# Triticum aestivum hir4, Hypersensitive induced response protein 4

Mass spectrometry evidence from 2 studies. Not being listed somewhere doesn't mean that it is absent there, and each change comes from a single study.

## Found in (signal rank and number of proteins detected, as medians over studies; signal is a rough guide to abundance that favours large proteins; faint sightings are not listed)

- root  no. 1700 of 6100 (1 study)
- wheat flour  no. 1000 of 1900 (1 study)
- sourdough (microbial community with Triticum aestivum)  no. 1500 of 2500 (1 study)